**B-cell receptor-associated protein 31 (Bcap31) in Mus musculus (entries 1 to 235 of 471)**

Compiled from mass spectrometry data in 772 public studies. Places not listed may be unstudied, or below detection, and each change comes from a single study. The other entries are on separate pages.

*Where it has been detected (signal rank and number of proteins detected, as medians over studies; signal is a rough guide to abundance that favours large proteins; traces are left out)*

gonadal white adipocytes | rank 130 of 7600 (1 study)
peritoneal mast cells | rank 140 of 4700 (1 study)
cardiac endothelial cells | rank 100 of 2100 (1 study)
colon epithelium (Mus musculus with Citrobacter rodentium) | rank 180 of 6300 (1 study)
gastric epithelial cells | rank 160 of 4400 (1 study)
NSC-34 cells | rank 200 of 6300 (1 study)
hematopoietic progenitor cells | rank 230 of 6600 (1 study)
colon epithelial cells | rank 220 of 4700 (5 studies, 97 to 2200)
liver sinusoidal endothelial cells | rank 280 of 6500 (1 study)
hepatoma cells | rank 330 of 8600 (1 study)
bone marrow inflammatory monocytes | rank 300 of 6700 (1 study)
Paneth cells (Mus musculus with Salmonella enterica) | rank 260 of 4600 (1 study)
bone marrow-derived dendritic cells (Mus musculus with Murine coronavirus) | rank 200 of 2600 (1 study)
GT1-7 cells | rank 250 of 3700 (1 study)
mini-oocytes | rank 320 of 6000 (1 study)
epididymal white adipose tissue | rank 290 of 4800 (5 studies, 110 to 560)
spinal cord neural stem cells | rank 310 of 5400 (1 study)
mast cells | rank 340 of 6600 (1 study)
Paneth cells | rank 300 of 4600 (1 study)
diaphragm | rank 370 of 6100 (1 study)
tenocytes | rank 380 of 6200 (1 study)
gonadal adipose tissue | rank 390 of 6400 (1 study)
B16 cells | rank 370 of 5600 (1 study)
superior mesenteric artery | rank 240 of 2400 (1 study)
Th2 cells | rank 420 of 7200 (2 studies, 410 to 440)
cancer-associated fibroblasts | rank 380 of 5500 (1 study)
circle of Willis | rank 320 of 4000 (1 study)
E0771 cells | rank 400 of 6000 (1 study)
cortical astrocytes | rank 440 of 6500 (1 study)
spinal cord macrophages | rank 490 of 8400 (1 study)
RAW264.7 cells (Mus musculus with Streptococcus suis) | rank 290 of 2800 (1 study)
cultured microglia | rank 450 of 7000 (1 study)
gonadal white adipose tissue | rank 180 of 1000 (1 study)
bone marrow-derived dendritic cells | rank 290 of 2900 (2 studies, 170 to 410)
blood basophils | rank 340 of 3700 (1 study)
lymph node T cells | rank 470 of 7000 (1 study)
peritoneal exudate cells | rank 390 of 4700 (1 study)
intestinal epithelial cells | rank 490 of 7300 (1 study)
pulmonary artery smooth muscle cells | rank 270 of 2200 (1 study)
pancreatic cancer cells | rank 490 of 7100 (1 study)
liver-recruited macrophages | rank 400 of 4600 (1 study)
Hepa 1-6 cells | rank 460 of 6100 (2 studies, 440 to 480)
subcutaneous adipose tissue | rank 470 of 6200 (2 studies, 150 to 790)
B cells | rank 470 of 6000 (3 studies, 450 to 1400)
N9 microglia | rank 480 of 6300 (1 study)
lung fibroblasts | rank 530 of 7100 (1 study)
visceral adipose tissue | rank 500 of 6300 (2 studies, 150 to 850)
dorsal root ganglion | rank 560 of 7900 (3 studies, 120 to 560)
thoracic aorta | rank 570 of 7900 (1 study)
calvarial osteoblasts | rank 450 of 4800 (1 study)
sperm | rank 430 of 4200 (3 studies, 400 to 890)
pancreatic cancer organoids | rank 480 of 5100 (1 study)
osteoclasts | rank 390 of 3400 (1 study)
LLC cells | rank 500 of 5500 (1 study)
Hoxb8-FL cells | rank 350 of 2600 (1 study)
cultured hippocampal neurons | rank 450 of 4400 (1 study)
bone marrow-derived macrophages (Mus musculus with Mycobacterium avium) | rank 320 of 2100 (1 study)
spleen B cells | rank 540 of 5900 (2 studies, 460 to 620)
Neuro-2a cells | rank 510 of 5200 (4 studies, 250 to 710)
brain endothelial cells | rank 460 of 4300 (5 studies, 120 to 740)
MEF cells | rank 510 of 5100 (1 study)
peritoneal macrophages | rank 600 of 6800 (1 study)
lung adenocarcinoma cells | rank 540 of 5500 (1 study)
RIL-175 cells | rank 320 of 1900 (1 study)
EpH4 cells | rank 310 of 1800 (1 study)
ventral tegmental area | rank 420 of 3200 (1 study)
alveolar type 2 cells | rank 460 of 3700 (1 study)
skin fibroblasts | rank 550 of 5400 (1 study)
prostate | rank 420 of 3100 (2 studies, 360 to 480)
MH22a cells | rank 610 of 6300 (1 study)
bone marrow monocytes | rank 490 of 4100 (1 study)
Hoxb8-derived macrophages | rank 560 of 5100 (2 studies, 520 to 600)
MPC3 cells | rank 390 of 2500 (1 study)
intestine | rank 700 of 7600 (3 studies, 420 to 1100)
kidney tubules | rank 630 of 6100 (2 studies, 590 to 680)
proximal colon | rank 640 of 5900 (1 study)
KP-1 cells | rank 510 of 3600 (1 study)
KPK cells | rank 520 of 3700 (1 study)
intestinal organoids | rank 580 of 4600 (3 studies, 540 to 1700)
CD4+ T cells | rank 670 of 6100 (9 studies, middle half 430 to 750)
glomeruli | rank 860 of 9700 (1 study)
natural killer cells | rank 590 of 4600 (2 studies, 480 to 700)
distal colon | rank 680 of 6000 (1 study)
hepatocytes | rank 640 of 5300 (4 studies, 160 to 1000)
nucleus pulposus | rank 580 of 4300 (1 study)
reprogrammed hepatocytes | rank 550 of 3800 (1 study)
B16-F10 cells | rank 770 of 7400 (1 study)
paw skin | rank 750 of 6900 (2 studies, 650 to 850)
splenic red pulp macrophages | rank 730 of 6400 (1 study)
small intestine epithelium | rank 590 of 4200 (2 studies, 420 to 770)
lens | rank 510 of 3100 (2 studies, 460 to 560)
fibroblasts | rank 730 of 6400 (2 studies, 640 to 820)
ileum | rank 550 of 3600 (2 studies, 500 to 610)
bone marrow-derived macrophages | rank 610 of 4300 (12 studies, middle half 480 to 1300)
flexor digitorum brevis muscle | rank 380 of 1700 (1 study)
spermatogonia | rank 720 of 5900 (2 studies, 480 to 960)
blood progenitor cells | rank 860 of 8300 (1 study)
ML-1 cells | rank 790 of 7000 (1 study)
sciatic nerve | rank 780 of 6400 (5 studies, 520 to 2700)
Y1 cells | rank 560 of 3400 (1 study)
embryo head | rank 850 of 7400 (1 study)
LM3 cells | rank 760 of 5800 (1 study)
subcutaneous white adipose tissue | rank 780 of 6100 (3 studies, 400 to 2500)
bEnd.3 cells | rank 730 of 5300 (2 studies, 530 to 930)
brown adipose tissue | rank 620 of 3800 (12 studies, middle half 250 to 800)
colon enterocytes | rank 390 of 1500 (1 study)
pericytes | rank 720 of 5000 (1 study)
small cell lung cancer cells | rank 780 of 5700 (1 study)
preosteoclasts | rank 780 of 5600 (1 study)
alveolar macrophages | rank 660 of 4000 (1 study)
skeletal muscle fibers | rank 430 of 1700 (2 studies, 350 to 510)
primary neurons | rank 1000 of 9200 (1 study)
lung | rank 760 of 5000 (20 studies, middle half 490 to 1200)
stomach | rank 940 of 7700 (3 studies, 900 to 1100)
colon absorptive progenitor cells | rank 440 of 1600 (1 study)
MIN6 cells | rank 820 of 5600 (2 studies, 510 to 1100)
fetal liver HSPCs | rank 670 of 3800 (1 study)
forebrain | rank 960 of 7600 (1 study)
IMG microglial cells | rank 970 of 7700 (2 studies, 640 to 1300)
liver | rank 750 of 4500 (94 studies, middle half 490 to 1000)
colonic mucus | rank 440 of 1500 (1 study)
BMA3.1A7 cells | rank 840 of 5500 (1 study)
large intestine | rank 980 of 7300 (1 study)
extensor digitorum longus muscle | rank 670 of 3400 (2 studies, 360 to 980)
cardiomyocytes | rank 870 of 5800 (2 studies, 620 to 1100)
CD8+ T cells | rank 940 of 6600 (13 studies, middle half 500 to 1100)
spleen | rank 930 of 6300 (12 studies, middle half 610 to 1400)
embryonic fibroblasts | rank 830 of 4800 (26 studies, middle half 540 to 1100)
CLU177 cells | rank 760 of 4100 (1 study)
activated splenocytes | rank 840 of 5000 (1 study)
CGR8 cells | rank 920 of 6000 (1 study)
jejunum | rank 720 of 3600 (3 studies, 560 to 1200)
leukemia stem cells | rank 940 of 6100 (2 studies)
NIH-3T3 cells | rank 840 of 4900 (7 studies, 410 to 1200)
BV-2 cells | rank 950 of 6100 (4 studies, 580 to 1200)
aorta | rank 640 of 2800 (6 studies, 520 to 1200)
small intestine | rank 940 of 6000 (2 studies, 850 to 1000)
ovary | rank 1000 of 6900 (2 studies)
blood myeloid cells | rank 950 of 6000 (1 study)
pancreatic islets | rank 920 of 5700 (6 studies, 540 to 1600)
microglia | rank 910 of 5600 (10 studies, middle half 620 to 1200)
AML12 cells | rank 780 of 4100 (3 studies, 720 to 880)
kidney | rank 890 of 5100 (27 studies, middle half 690 to 1200)
neural stem cells | rank 790 of 4000 (3 studies, 620 to 1300)
naive CD8+ T cells | rank 860 of 4700 (2 studies)
glomerular endothelial cells | rank 790 of 4000 (1 study)
right atrium | rank 930 of 5500 (2 studies, 870 to 1000)
spinal cord stem cell cultures | rank 890 of 4900 (1 study)
pancreas | rank 910 of 4800 (4 studies, 620 to 1400)
back skin | rank 800 of 3600 (1 study)
ear dermis | rank 590 of 2000 (1 study)
thymus | rank 1200 of 7800 (3 studies, 830 to 2000)
left atrium | rank 970 of 5300 (2 studies, 870 to 1100)
cortical cultures | rank 870 of 4200 (1 study)
thalamus | rank 1300 of 8800 (1 study)
colon crypt stem cells | rank 540 of 1600 (1 study)
bone marrow neutrophils | rank 860 of 4000 (3 studies, 380 to 2300)
cortical cultures (Mus musculus with Human alphaherpesvirus 1) | rank 870 of 4100 (1 study)
prefrontal cortex | rank 1000 of 5600 (4 studies, 880 to 1200)
forebrain excitatory neurons | rank 950 of 4700 (1 study)
submandibular gland | rank 860 of 3900 (1 study)
muscle | rank 830 of 3500 (2 studies, 550 to 1100)
cecal submucosal edema | rank 640 of 2100 (1 study)
mesangial cells | rank 840 of 3500 (1 study)
sublingual gland | rank 890 of 3900 (1 study)
bone marrow | rank 960 of 4400 (4 studies, 860 to 1200)
heart left ventricle | rank 860 of 3500 (6 studies, 380 to 1600)
marginal zone B cells | rank 1000 of 4900 (1 study)
intestinal crypt (Paneth cell-enriched) | rank 460 of 1000 (1 study)
adipose tissue | rank 1200 of 6500 (1 study)
ileum (Mus musculus with Schistosoma mansoni) | rank 480 of 1100 (1 study)
splenic marginal zone B cells | rank 1000 of 4900 (1 study)
spermatocytes | rank 1200 of 7000 (1 study)
J774A.1 cells | rank 1100 of 5900 (1 study)
RAW264.7 cells | rank 1100 of 5300 (3 studies, 770 to 2100)
oocytes and preimplantation embryos | rank 750 of 2600 (1 study)
lymph node fibroblastic reticular cells | rank 770 of 2800 (1 study)
colon | rank 860 of 3400 (11 studies, middle half 580 to 890)
lung neutrophils | rank 930 of 4000 (2 studies, 890 to 980)
T-cell blasts | rank 960 of 4100 (1 study)
CT26 cells | rank 680 of 2100 (1 study)
oocytes | rank 890 of 3600 (5 studies, 800 to 1800)
quadriceps muscle | rank 840 of 3100 (3 studies, 510 to 1000)
hematopoietic stem cells | rank 590 of 1500 (3 studies, 450 to 700)
cortical projection neurons | rank 570 of 1400 (1 study)
cytotoxic T cells | rank 1300 of 6600 (5 studies, 600 to 1700)
Purkinje cells | rank 800 of 2600 (1 study)
mixed forebrain culture | rank 900 of 3300 (1 study)
cortex | rank 1000 of 4200 (3 studies, 940 to 2300)
MutuDC cells | rank 1300 of 6400 (1 study)
cerebral microvessels | rank 760 of 2300 (1 study)
Ba/F3 cells | rank 1200 of 5300 (2 studies, 840 to 1500)
posterior presomitic mesoderm | rank 1400 of 7400 (1 study)
primary myoblasts | rank 1100 of 5000 (2 studies, 470 to 1800)
NCU10K cells | rank 970 of 3600 (1 study)
colon secretory progenitor cells | rank 540 of 1100 (1 study)
induced regulatory T cells | rank 1000 of 3800 (1 study)
inhibitory forebrain neurons | rank 1000 of 3800 (1 study)
Pfa1 cells | rank 1000 of 4100 (1 study)
back skin dermis | rank 720 of 1900 (1 study)
Th17 cells | rank 1100 of 4600 (2 studies, 480 to 1800)
kidney medullary cells | rank 1100 of 4200 (1 study)
AML cells | rank 1300 of 5600 (1 study)
immortalized bone marrow-derived macrophages | rank 1100 of 4300 (4 studies, 910 to 1400)
right ventricle | rank 1200 of 4800 (4 studies, 1100 to 1400)
cortical GFP-negative cells | rank 1100 of 3900 (2 studies, 860 to 1300)
preMegE bone marrow progenitors | rank 1100 of 4200 (1 study)
full-grown oocytes | rank 970 of 3200 (2 studies, 530 to 1400)
rectus femoris muscle | rank 890 of 2700 (1 study)
activated B cells | rank 1500 of 7800 (2 studies, 1500 to 1600)
anterior presomitic mesoderm | rank 1500 of 7500 (1 study)
embryonic stem cells | rank 1300 of 5100 (22 studies, middle half 860 to 1800)
cerebellum | rank 1200 of 4500 (10 studies, middle half 850 to 1900)
synovial fluid cells | rank 1000 of 3100 (1 study)
macrophages | rank 1300 of 5500 (2 studies, 350 to 2300)
pluripotent stem cells | rank 1500 of 7000 (1 study)
γδT17 cells | rank 1400 of 6100 (1 study)
lacrimal gland | rank 690 of 1500 (1 study)
heart | rank 1100 of 3800 (28 studies, middle half 830 to 1800)
4-cell embryo | rank 1100 of 3600 (2 studies, 930 to 1300)
preCFU-E bone marrow progenitors | rank 1200 of 4400 (1 study)
cardiac outflow tract | rank 1400 of 6200 (1 study)
T cells | rank 1400 of 6100 (3 studies, 580 to 1500)
cortical thymic epithelial cells | rank 1000 of 2900 (1 study)
rod photoreceptors | rank 600 of 1100 (1 study)
testis | rank 1300 of 5200 (9 studies, middle half 1200 to 2700)
granulosa cells | rank 1100 of 3200 (1 study)
left ventricle | rank 1300 of 4700 (6 studies, 840 to 1500)
cortical neurons | rank 1400 of 5500 (7 studies, 510 to 2700)
bone marrow pro/pre-B cells | rank 1200 of 4200 (1 study)
colon (Mus musculus with Citrobacter rodentium) | rank 1300 of 4700 (1 study)
C2C12 cells | rank 1500 of 6100 (2 studies, 1100 to 1800)
aortic arch | rank 840 of 1900 (2 studies, 420 to 1300)
naive CD4+ T cells | rank 920 of 2300 (2 studies, 740 to 1100)
soleus muscle | rank 1300 of 4200 (7 studies, 470 to 2100)